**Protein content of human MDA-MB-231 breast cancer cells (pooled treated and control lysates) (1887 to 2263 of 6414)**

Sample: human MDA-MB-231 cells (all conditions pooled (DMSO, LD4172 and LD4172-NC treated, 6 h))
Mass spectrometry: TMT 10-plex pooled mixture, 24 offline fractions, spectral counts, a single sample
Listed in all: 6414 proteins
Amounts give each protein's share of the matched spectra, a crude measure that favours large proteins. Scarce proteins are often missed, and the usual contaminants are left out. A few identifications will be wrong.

U2 snRNP-associated SURP motif-containing protein (U2SURP): 0.015%; Bromodomain adjacent to zinc finger domain protein 2A (BAZ2A): 0.015%; RAC-beta serine/threonine-protein kinase (AKT2): 0.015%; Uridine 5'-monophosphate synthase (UMPS): 0.015%; Interferon-induced protein with tetratricopeptide repeats 2 (IFIT2): 0.015%; Bromodomain-containing protein 4 (BRD4): 0.015%; Protein kinase C delta type (PRKCD): 0.014%; Integrin-linked kinase-associated serine/threonine phosphatase 2C (ILKAP): 0.014%; Serine/threonine-protein phosphatase 1 regulatory subunit 10 (PPP1R10): 0.014%; Sorting nexin-27 (SNX27): 0.014%; Small ribosomal subunit protein mS39 (PTCD3): 0.014%; A-kinase anchor protein 1, mitochondrial (AKAP1): 0.014%; WD repeat and FYVE domain-containing protein 1 (WDFY1): 0.014%; YTH domain-containing family protein 3 (YTHDF3): 0.014%; Integrator complex assembly factor BRAT1 (BRAT1): 0.014%; IQ motif and SEC7 domain-containing protein 2 (IQSEC2): 0.014%; Protein disulfide-isomerase A5 (PDIA5): 0.014%; Conserved oligomeric Golgi complex subunit 7 (COG7): 0.014%; Antigen peptide transporter 1 (TAP1): 0.014%; Protein phosphatase 1B (PPM1B): 0.014%; Interferon-induced 35 kDa protein (IFI35): 0.014%; Proteasome activator complex subunit 3 (PSME3): 0.014%; 26S proteasome non-ATPase regulatory subunit 8 (PSMD8): 0.014%; Guanine nucleotide-binding protein subunit alpha-11 (GNA11): 0.014%; Electron transfer flavoprotein subunit alpha, mitochondrial (ETFA): 0.014%; U2 small nuclear ribonucleoprotein A' (SNRPA1): 0.014%; Echinoderm microtubule-associated protein-like 2 (EML2): 0.014%; Protein transport protein Sec24A (SEC24A): 0.014%; ATP-dependent RNA helicase DHX33 (DHX33): 0.014%.
Golgi-associated PDZ and coiled-coil motif-containing protein (GOPC): 0.014%; Ubiquitin-conjugating enzyme E2 variant 2 (UBE2V2): 0.014%; ATP-binding cassette sub-family B member 10, mitochondrial (ABCB10): 0.014%; Mitochondrial import inner membrane translocase subunit TIM50 (TIMM50): 0.014%; Hydroxyacylglutathione hydrolase, mitochondrial (HAGH): 0.014%; Lactadherin (MFGE8): 0.014%; Transcription factor p65 (RELA): 0.014%; Caveolin-1 (CAV1): 0.014%; General transcription factor IIE subunit 1 (GTF2E1): 0.014%; Mitogen-activated protein kinase 3 (MAPK3): 0.014%; Ras-related protein R-Ras (RRAS): 0.014%; Epoxide hydrolase 1 (EPHX1): 0.014%; Alkaline phosphatase, placental type (ALPP): 0.014%; Nucleosome assembly protein 1-like 4 (NAP1L4): 0.014%; Membrane-associated progesterone receptor component 2 (PGRMC2): 0.014%; Carbonyl reductase [NADPH] 1 (CBR1): 0.014%; Vacuolar protein sorting-associated protein 16 homolog (VPS16): 0.014%; 3'-5' RNA helicase YTHDC2 (YTHDC2): 0.014%; DnaJ homolog subfamily C member 11 (DNAJC11): 0.014%; Importin-11 (IPO11): 0.014%; FAS-associated factor 1 (FAF1): 0.014%; Exocyst complex component 6B (EXOC6B): 0.014%; Coiled-coil domain-containing protein 9 (CCDC9): 0.014%; Peptidyl-prolyl cis-trans isomerase FKBP1A (FKBP1A): 0.014%; Neurochondrin (NCDN): 0.014%; Chondroitin sulfate glucuronyltransferase (CHPF2): 0.014%; Wolframin (WFS1): 0.014%; Mitotic checkpoint protein BUB3 (BUB3): 0.014%; Serine/threonine-protein kinase TAO3 (TAOK3): 0.014%.
Short-chain specific acyl-CoA dehydrogenase, mitochondrial (ACADS): 0.014%; Large ribosomal subunit protein eL20 (RPL18A): 0.014%; Large ribosomal subunit protein eL42 (RPL36A): 0.014%; Flavin reductase (NADPH) (BLVRB): 0.014%; Eukaryotic translation initiation factor 4E (EIF4E): 0.014%; Rhotekin (RTKN): 0.014%; Kunitz-type protease inhibitor 2 (SPINT2): 0.014%; Isovaleryl-CoA dehydrogenase, mitochondrial (IVD): 0.014%; Tubulin gamma-1 chain (TUBG1): 0.014%; Cation-dependent mannose-6-phosphate receptor (M6PR): 0.014%; Transcription factor BTF3 (BTF3): 0.014%; Farnesyl pyrophosphate synthase (FDPS): 0.014%; PDZ domain-containing protein GIPC1 (GIPC1): 0.014%; cAMP-dependent protein kinase type I-alpha regulatory subunit (PRKAR1A): 0.014%; Putative cytochrome b-c1 complex subunit Rieske-like protein 1 (UQCRFS1P1): 0.014%; F-actin-uncapping protein LRRC16A (CARMIL1): 0.014%; Adhesion G protein-coupled receptor F5 (ADGRF5): 0.014%; N-acylneuraminate cytidylyltransferase (CMAS): 0.014%; Mediator of RNA polymerase II transcription subunit 12 (MED12): 0.014%; Serine/threonine-protein kinase MARK2 (MARK2): 0.014%; Erlin-2 (ERLIN2): 0.014%; Pyruvate dehydrogenase protein X component, mitochondrial (PDHX): 0.014%; Importin subunit alpha-4 (KPNA3): 0.014%; Histone-binding protein RBBP4 (RBBP4): 0.014%; Protein argonaute-2 (AGO2): 0.014%; NACHT, LRR and PYD domains-containing protein 2 (NLRP2): 0.014%; Conserved oligomeric Golgi complex subunit 4 (COG4): 0.014%; COP9 signalosome complex subunit 3 (COPS3): 0.014%; Sideroflexin-3 (SFXN3): 0.014%.
Ribosome-recycling factor, mitochondrial (MRRF): 0.014%; SH3 domain-containing kinase-binding protein 1 (SH3KBP1): 0.014%; Endoribonuclease LACTB2 (LACTB2): 0.014%; Acylglycerol kinase, mitochondrial (AGK): 0.014%; Protein transport protein Sec23A (SEC23A): 0.014%; Serine/threonine-protein phosphatase 2A catalytic subunit beta isoform (PPP2CB): 0.014%; Glucosamine-6-phosphate deaminase 1 (GNPDA1): 0.014%; Replication factor C subunit 3 (RFC3): 0.014%; ATP synthase F(1) complex subunit gamma, mitochondrial (ATP5F1C): 0.014%; Disheveled-associated activator of morphogenesis 1 (DAAM1): 0.014%; Ubiquitin carboxyl-terminal hydrolase 25 (USP25): 0.014%; E3 ubiquitin-protein ligase RNF31 (RNF31): 0.014%; Zinc finger FYVE domain-containing protein 26 (ZFYVE26): 0.014%; Filamin A-interacting protein 1-like (FILIP1L): 0.014%; General transcription and DNA repair factor IIH helicase/translocase subunit XPB (ERCC3): 0.014%; Centriole and centriolar satellite protein OFD1 (OFD1): 0.014%; Signal-induced proliferation-associated 1-like protein 3 (SIPA1L3): 0.014%; Vacuolar protein sorting-associated protein 11 homolog (VPS11): 0.014%; tRNA endonuclease ANKZF1 (ANKZF1): 0.014%; Cathepsin Z (CTSZ): 0.014%; Trafficking protein particle complex subunit 12 (TRAPPC12): 0.014%; Arfaptin-1 (ARFIP1): 0.014%; Inositol polyphosphate 5-phosphatase OCRL (OCRL): 0.014%; Tuftelin (TUFT1): 0.014%; Poly(A) RNA polymerase, mitochondrial (MTPAP): 0.014%; Pre-mRNA-splicing factor RBM22 (RBM22): 0.014%; MICOS complex subunit MIC19 (CHCHD3): 0.014%; Translation initiation factor eIF2B subunit delta (EIF2B4): 0.014%; Calcium-binding protein 39 (CAB39): 0.014%.
E3 ubiquitin-protein ligase RNF114 (RNF114): 0.014%; RRP15-like protein (RRP15): 0.014%; Lipoma-preferred partner (LPP): 0.014%; NudC domain-containing protein 3 (NUDCD3): 0.014%; Delta(14)-sterol reductase LBR (LBR): 0.014%; Secernin-1 (SCRN1): 0.014%; Branched-chain-amino-acid aminotransferase, cytosolic (BCAT1): 0.014%; Proteasome subunit beta type-3 (PSMB3): 0.014%; Proteasome assembly chaperone 1 (PSMG1): 0.014%; DnaJ homolog subfamily B member 4 (DNAJB4): 0.014%; Ran-binding protein 9 (RANBP9): 0.014%; Ras-related protein Rab-10 (RAB10): 0.014%; Inositol monophosphatase 1 (IMPA1): 0.014%; RUN and FYVE domain-containing protein 2 (RUFY2): 0.014%; Cullin-9 (CUL9): 0.014%; WD repeat-containing protein 62 (WDR62): 0.014%; Non-receptor tyrosine-protein kinase TYK2 (TYK2): 0.014%; Regulator of nonsense transcripts 2 (UPF2): 0.014%; Mitochondrial disaggregase (CLPB): 0.014%; AP-1 complex subunit mu-1 (AP1M1): 0.014%; Ornithine aminotransferase, mitochondrial (OAT): 0.014%; Replication factor C subunit 5 (RFC5): 0.014%; Tyrosine-protein phosphatase non-receptor type 2 (PTPN2): 0.014%; Syntaxin-binding protein 1 (STXBP1): 0.014%; COP9 signalosome complex subunit 1 (GPS1): 0.014%; Phosphatidylinositol-binding clathrin assembly protein (PICALM): 0.014%; AP2-associated protein kinase 1 (AAK1): 0.014%; Intermembrane lipid transfer protein VPS13D (VPS13D): 0.014%; 2',5'-phosphodiesterase 12 (PDE12): 0.014%.
Nucleoporin p54 (NUP54): 0.014%; Cytokine receptor-like factor 3 (CRLF3): 0.014%; Luc7-like protein 3 (LUC7L3): 0.014%; Oxysterol-binding protein-related protein 11 (OSBPL11): 0.014%; Semaphorin-7A (SEMA7A): 0.014%; Transcriptional repressor p66-beta (GATAD2B): 0.014%; EVI5-like protein (EVI5L): 0.014%; Solute carrier family 12 member 7 (SLC12A7): 0.014%; Armadillo repeat-containing protein 8 (ARMC8): 0.014%; Protein THEM6 (THEM6): 0.014%; Transcription elongation factor A protein-like 4 (TCEAL4): 0.014%; DnaJ homolog subfamily C member 2 (DNAJC2): 0.014%; Nuclear pore complex protein Nup88 (NUP88): 0.014%; 45 kDa calcium-binding protein (SDF4): 0.014%; NADH dehydrogenase [ubiquinone] flavoprotein 1, mitochondrial (NDUFV1): 0.014%; Monofunctional C1-tetrahydrofolate synthase, mitochondrial (MTHFD1L): 0.014%; DNA polymerase epsilon catalytic subunit A (POLE): 0.014%; Regulation of nuclear pre-mRNA domain-containing protein 2 (RPRD2): 0.014%; Conserved oligomeric Golgi complex subunit 8 (COG8): 0.014%; E3 ubiquitin-protein ligase Itchy homolog (ITCH): 0.014%; [F-actin]-monooxygenase MICAL1 (MICAL1): 0.014%; Coiled-coil alpha-helical rod protein 1 (CCHCR1): 0.014%; NEDD8-activating enzyme E1 catalytic subunit (UBA3): 0.014%; InaD-like protein (PATJ): 0.014%; ATP-dependent RNA helicase DDX55 (DDX55): 0.014%; VPS35 endosomal protein-sorting factor-like (VPS35L): 0.014%; Mitotic deacetylase-associated SANT domain protein (MIDEAS): 0.014%; 3-hydroxyisobutyryl-CoA hydrolase, mitochondrial (HIBCH): 0.014%; E3 ubiquitin-protein ligase HECTD3 (HECTD3): 0.014%.
Raftlin (RFTN1): 0.014%; FK506-binding protein 15 (FKBP15): 0.014%; Shugoshin 2 (SGO2): 0.014%; Maternal embryonic leucine zipper kinase (MELK): 0.014%; Solute carrier family 12 member 2 (SLC12A2): 0.014%; Ribonucleoside-diphosphate reductase subunit M2 (RRM2): 0.014%; DNA ligase 1 (LIG1): 0.014%; Antiviral innate immune response receptor RIG-I (RIGI): 0.014%; Protein diaphanous homolog 2 (DIAPH2): 0.014%; Importin-8 (IPO8): 0.014%; Galectin-8 (LGALS8): 0.014%; SWI/SNF-related matrix-associated actin-dependent regulator of chromatin subfamily A member 4 (SMARCA4): 0.014%; Cleavage stimulation factor subunit 2 (CSTF2): 0.014%; Heme oxygenase 2 (HMOX2): 0.014%; MAP7 domain-containing protein 1 (MAP7D1): 0.014%; Casein kinase II subunit alpha (CSNK2A1): 0.013%; Protein SPT2 homolog (SPTY2D1): 0.013%; RNA-binding protein 34 (RBM34): 0.013%; Phosphatidylinositol transfer protein beta isoform (PITPNB): 0.013%; Serpin B8 (SERPINB8): 0.013%; E3 ubiquitin-protein ligase XIAP (XIAP): 0.013%; Phospholipid-transporting ATPase IH (ATP11A): 0.013%; Baculoviral IAP repeat-containing protein 2 (BIRC2): 0.013%; Coiled-coil domain-containing protein 86 (CCDC86): 0.013%; Nonsense-mediated mRNA decay factor SMG9 (SMG9): 0.013%; Protein mono-ADP-ribosyltransferase PARP12 (PARP12): 0.013%; Polycomb protein SUZ12 (SUZ12): 0.013%; Myotubularin-related protein 12 (MTMR12): 0.013%; Tubulin-specific chaperone E (TBCE): 0.013%.
tRNA (guanine(37)-N(1))-methyltransferase (TRMT5): 0.013%; OTU domain-containing protein 7B (OTUD7B): 0.013%; Integrin beta-5 (ITGB5): 0.013%; Protein phosphatase 1 regulatory subunit 21 (PPP1R21): 0.013%; tRNA methyltransferase 10 homolog C (TRMT10C): 0.013%; Kinesin-like protein KIF21A (KIF21A): 0.013%; Probable ATP-dependent RNA helicase DHX37 (DHX37): 0.013%; G-patch domain and KOW motifs-containing protein (GPKOW): 0.013%; SWI/SNF-related matrix-associated actin-dependent regulator of chromatin subfamily E member 1 (SMARCE1): 0.013%; Pre-B-cell leukemia transcription factor-interacting protein 1 (PBXIP1): 0.013%; Vacuolar protein sorting-associated protein 33A (VPS33A): 0.013%; Trafficking protein particle complex subunit 9 (TRAPPC9): 0.013%; Membrane-associated guanylate kinase, WW and PDZ domain-containing protein 1 (MAGI1): 0.013%; Methionine synthase (MTR): 0.013%; Nucleolar protein 10 (NOL10): 0.013%; Retinoblastoma-like protein 1 (RBL1): 0.013%; Medium-chain specific acyl-CoA dehydrogenase, mitochondrial (ACADM): 0.013%; C-terminal-binding protein 2 (CTBP2): 0.013%; Tyrosine-protein kinase JAK1 (JAK1): 0.013%; Large ribosomal subunit protein uL23 (RPL23A): 0.013%; High mobility group protein HMG-I/HMG-Y (HMGA1): 0.013%; Translationally-controlled tumor protein (TPT1): 0.013%; Actin-related protein 2/3 complex subunit 3 (ARPC3): 0.013%; 26S proteasome non-ATPase regulatory subunit 13 (PSMD13): 0.013%; TGF-beta-activated kinase 1 and MAP3K7-binding protein 2 (TAB2): 0.013%; Serine/threonine-protein phosphatase 4 regulatory subunit 2 (PPP4R2): 0.013%; RNA-binding protein PNO1 (PNO1): 0.013%; Spectrin beta chain, non-erythrocytic 2 (SPTBN2): 0.013%; Ephrin type-B receptor 4 (EPHB4): 0.013%.
Low-density lipoprotein receptor-related protein 5 (LRP5): 0.013%; Formin-like protein 3 (FMNL3): 0.013%; Protein OS-9 (OS9): 0.013%; Synaptosomal-associated protein 29 (SNAP29): 0.013%; Ras GTPase-activating protein 2 (RASA2): 0.013%; NAD kinase 2, mitochondrial (NADK2): 0.013%; Lysine-specific demethylase 9 (RSBN1): 0.013%; Nesprin-3 (SYNE3): 0.013%; DnaJ homolog subfamily C member 10 (DNAJC10): 0.013%; Prostaglandin reductase 2 (PTGR2): 0.013%; Large ribosomal subunit protein eL34 (RPL34): 0.013%; Sorcin (SRI): 0.013%; Developmentally-regulated GTP-binding protein 1 (DRG1): 0.013%; Zinc finger CCCH domain-containing protein 7B (ZC3H7B): 0.013%; Bridge-like lipid transfer protein family member 3B (BLTP3B): 0.013%; DNA-directed RNA polymerase, mitochondrial (POLRMT): 0.013%; Melanophilin (MLPH): 0.013%; Nuclear pore complex protein Nup85 (NUP85): 0.013%; Bromodomain-containing protein 8 (BRD8): 0.013%; Rac GTPase-activating protein 1 (RACGAP1): 0.013%; DDB1- and CUL4-associated factor 11 (DCAF11): 0.013%; Nitric oxide-associated protein 1 (NOA1): 0.013%; E3 ubiquitin-protein ligase synoviolin (SYVN1): 0.013%; U3 small nucleolar RNA-associated protein 25 homolog (UTP25): 0.013%; DDB1- and CUL4-associated factor 8 (DCAF8): 0.013%; 2,4-dienoyl-CoA reductase [(3E)-enoyl-CoA-producing], mitochondrial (DECR1): 0.013%; Exosome complex component RRP42 (EXOSC7): 0.013%; Beta-1-syntrophin (SNTB1): 0.013%; Peptidyl-prolyl cis-trans isomerase FKBP5 (FKBP5): 0.013%.
28 kDa heat- and acid-stable phosphoprotein (PDAP1): 0.013%; Transforming acidic coiled-coil-containing protein 2 (TACC2): 0.013%; Protein transport protein Sec24B (SEC24B): 0.013%; Endophilin-B1 (SH3GLB1): 0.013%; Coatomer subunit epsilon (COPE): 0.013%; Exportin-T (XPOT): 0.013%; CCR4-NOT transcription complex subunit 3 (CNOT3): 0.013%; Mitofusin-2 (MFN2): 0.013%; Plasminogen activator inhibitor 1 (SERPINE1): 0.013%; Clathrin light chain B (CLTB): 0.013%; Protein-L-isoaspartate(D-aspartate) O-methyltransferase (PCMT1): 0.013%; rRNA 2'-O-methyltransferase fibrillarin (FBL): 0.013%; Cytosolic purine 5'-nucleotidase (NT5C2): 0.013%; Matrix metalloproteinase-14 (MMP14): 0.013%; Emerin (EMD): 0.013%; Ras-related protein Rab-7a (RAB7A): 0.013%; Nuclear cap-binding protein subunit 2 (NCBP2): 0.013%; Serine/threonine-protein phosphatase 5 (PPP5C): 0.013%; Sec1 family domain-containing protein 1 (SCFD1): 0.013%; Serine protease HTRA1 (HTRA1): 0.013%; Cytosolic non-specific dipeptidase (CNDP2): 0.013%; Zinc finger CCCH domain-containing protein 4 (ZC3H4): 0.013%; SWI/SNF-related matrix-associated actin-dependent regulator of chromatin subfamily A containing DEAD/H box 1 (SMARCAD1): 0.013%; Prostaglandin E synthase 2 (PTGES2): 0.013%; Spermatogenesis-defective protein 39 homolog (VIPAS39): 0.013%; Inner centromere protein (INCENP): 0.013%; Exocyst complex component 1 (EXOC1): 0.013%; Ubiquitin carboxyl-terminal hydrolase 36 (USP36): 0.013%; Large ribosomal subunit protein mL37 (MRPL37): 0.013%.
Translocation protein SEC62 (SEC62): 0.013%; Tudor domain-containing protein 7 (TDRD7): 0.013%; Threonine--tRNA ligase, mitochondrial (TARS2): 0.013%; Zinc finger protein 106 (ZNF106): 0.013%; Intraflagellar transport protein 74 homolog (IFT74): 0.013%; 7-dehydrocholesterol reductase (DHCR7): 0.013%; Vacuolar protein sorting-associated protein 18 homolog (VPS18): 0.013%; Mitochondrial carrier homolog 1 (MTCH1): 0.013%; Mitochondrial glutamate carrier 1 (SLC25A22): 0.013%; Toll-interacting protein (TOLLIP): 0.013%; Uridine-cytidine kinase 2 (UCK2): 0.013%; Transmembrane emp24 domain-containing protein 4 (TMED4): 0.013%; GTP-binding protein Rheb (RHEB): 0.013%; Dr1-associated corepressor (DRAP1): 0.013%; Ataxin-3 (ATXN3): 0.013%; Large ribosomal subunit protein eL28 (RPL28): 0.013%; Dual specificity mitogen-activated protein kinase kinase 4 (MAP2K4): 0.013%; Enoyl-CoA delta isomerase 1, mitochondrial (ECI1): 0.013%; Protein transport protein Sec23B (SEC23B): 0.013%; Zinc transporter ZIP10 (SLC39A10): 0.013%; Growth arrest-specific protein 6 (GAS6): 0.013%; Ribosome biogenesis regulatory protein homolog (RRS1): 0.013%; Mitochondrial 2-oxoglutarate/malate carrier protein (SLC25A11): 0.013%; Hypoxanthine-guanine phosphoribosyltransferase (HPRT1): 0.013%; STAM-binding protein (STAMBP): 0.013%; Sorting nexin-4 (SNX4): 0.013%; Mechanosensitive cation channel TMEM63A (TMEM63A): 0.013%; Enoyl-CoA delta isomerase 2 (ECI2): 0.013%; Deoxyribonuclease-2-alpha (DNASE2): 0.013%.
Ras-related protein Rab-35 (RAB35): 0.013%; Protein phosphatase 1A (PPM1A): 0.013%; Retinol dehydrogenase 14 (RDH14): 0.013%; Delta(3,5)-Delta(2,4)-dienoyl-CoA isomerase, mitochondrial (ECH1): 0.013%; Serine/threonine-protein kinase PLK1 (PLK1): 0.013%; Charged multivesicular body protein 4b (CHMP4B): 0.013%; NADP-dependent malic enzyme (ME1): 0.013%; Cell surface glycoprotein MUC18 (MCAM): 0.013%; V-type proton ATPase subunit E 1 (ATP6V1E1): 0.013%; Interferon-induced, double-stranded RNA-activated protein kinase (EIF2AK2): 0.013%; Beta-glucuronidase (GUSB): 0.013%; E3 UFM1-protein ligase 1 (UFL1): 0.013%; Thioredoxin-like protein 1 (TXNL1): 0.013%; TELO2-interacting protein 1 homolog (TTI1): 0.013%; Serine palmitoyltransferase 2 (SPTLC2): 0.013%; Lysosomal alpha-mannosidase (MAN2B1): 0.013%; Superoxide dismutase [Mn], mitochondrial (SOD2): 0.013%; Tissue factor (F3): 0.013%; Hippocalcin-like protein 1 (HPCAL1): 0.013%; Lys-63-specific deubiquitinase BRCC36 (BRCC3): 0.013%; General transcription factor 3C polypeptide 5 (GTF3C5): 0.013%; Probable RNA-binding protein 19 (RBM19): 0.013%; WD repeat-containing protein 3 (WDR3): 0.013%; Leucine-rich repeat and WD repeat-containing protein 1 (LRWD1): 0.013%; Myelin expression factor 2 (MYEF2): 0.013%; Mitogen-activated protein kinase kinase kinase 20 (MAP3K20): 0.013%; BMP-2-inducible protein kinase (BMP2K): 0.013%; N-acetylneuraminate-9-phosphate synthase (NANS): 0.013%; Acetyl-coenzyme A synthetase, cytoplasmic (ACSS2): 0.013%.
Dehydrogenase/reductase SDR family member 7 (DHRS7): 0.013%; Prefoldin subunit 2 (PFDN2): 0.013%; Methionine adenosyltransferase 2 subunit beta (MAT2B): 0.013%; DnaJ homolog subfamily B member 12 (DNAJB12): 0.013%; Protein lin-7 homolog C (LIN7C): 0.013%; Dehydrogenase/reductase SDR family member 6 (BDH2): 0.013%; Ubiquitin-associated domain-containing protein 1 (UBAC1): 0.013%; Exportin-6 (XPO6): 0.013%; Polypeptide N-acetylgalactosaminyltransferase 10 (GALNT10): 0.013%; Signal peptidase complex subunit 2 (SPCS2): 0.013%; Stromal interaction molecule 1 (STIM1): 0.013%; Sodium/potassium-transporting ATPase subunit beta-3 (ATP1B3): 0.013%; Golgi phosphoprotein 3 (GOLPH3): 0.013%; Methanethiol oxidase (SELENBP1): 0.013%; Probable ATP-dependent RNA helicase DDX47 (DDX47): 0.013%; Kinase D-interacting substrate of 220 kDa (KIDINS220): 0.013%; Regulator of microtubule dynamics protein 3 (RMDN3): 0.013%; Myosin light chain 3 (MYL3): 0.013%; Non-histone chromosomal protein HMG-17 (HMGN2): 0.013%; Sperm-associated antigen 1 (SPAG1): 0.013%; Serine/threonine-protein phosphatase PGAM5, mitochondrial (PGAM5): 0.013%; Histone acetyltransferase KAT6A (KAT6A): 0.013%; Neuroguidin (NGDN): 0.013%; eEF1A lysine and N-terminal methyltransferase (METTL13): 0.013%; Structural maintenance of chromosomes protein 5 (SMC5): 0.013%; Zinc finger C3HC-type protein 1 (ZC3HC1): 0.013%; Cell division cycle-associated protein 2 (CDCA2): 0.013%; N-alpha-acetyltransferase 35, NatC auxiliary subunit (NAA35): 0.013%; Guanine nucleotide-binding protein G(I)/G(S)/G(O) subunit gamma-12 (GNG12): 0.013%.